# ECSCR – Endothelial cell-specific chemotaxis regulator, Homo sapiens

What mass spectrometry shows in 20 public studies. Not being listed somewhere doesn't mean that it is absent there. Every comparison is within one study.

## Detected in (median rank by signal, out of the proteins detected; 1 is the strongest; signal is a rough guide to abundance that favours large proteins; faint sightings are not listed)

  EA.hy926 cells — no. 1400 of 7900 (2 studies, 760 to 2100)
  umbilical vein endothelial cells — no. 1700 of 5900 (3 studies, 1600 to 2400)
  Hs 766T cells — no. 1200 of 2700 (1 study)
  DKFZ-BT40 cells — no. 1800 of 5600 (1 study)
  lung microvascular endothelial cells — no. 1700 of 4600 (1 study)
  DKFZ-BT66 cells — no. 2200 of 5700 (1 study)
  temporal artery — no. 2100 of 4200 (1 study)
  cardiac endothelial cells — no. 3300 of 8400 (1 study)
  endothelial colony forming cells — no. 3300 of 8300 (1 study)
  dermal microvascular endothelial cells — no. 3000 of 6500 (1 study)
  HUVEC — no. 3300 of 7500 (4 studies, 1200 to 3900)
  blood outgrowth endothelial cells — no. 3500 of 8300 (1 study)
  aortic endothelial cells — no. 3100 of 6100 (2 studies, 2300 to 3900)
  liver endothelial cells — no. 3800 of 8400 (1 study)
  placenta barrier model — no. 3600 of 7000 (1 study)
  lung endothelial cells — no. 4000 of 8500 (1 study)
  kidney endothelial cells — no. 4200 of 8500 (1 study)
  brain endothelial cells — no. 4500 of 8500 (1 study)
  liver sinusoidal endothelial cells — no. 4600 of 6800 (1 study)

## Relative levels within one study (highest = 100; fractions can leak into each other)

  HBMEC/ciB cells plasma membrane 100, HBMEC/ciB cells crude membranes 52, hCMEC/D3 cells crude membranes 31, hCMEC/D3 cells plasma membrane 23

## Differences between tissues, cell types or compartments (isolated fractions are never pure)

  Homo sapiens HBMEC/ciB cells | plasma membrane vs crude membrane in HBMEC/ciB cells | 1.8× higher (n=3)
  Homo sapiens plasma membrane | HBMEC/ciB vs hCMEC/D3 plasma membrane | 4.4× higher (n=3)
  Homo sapiens | immortalized HCMEC/D3 cells vs primary HBMVEC | 4.8× lower (n=3)

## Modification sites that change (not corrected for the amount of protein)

  S186 phosphorylation (Q19T08): human cardiac myocytes (HCM) in culture | 10% serum (10 min) vs untreated | 3.2× lower (n=4)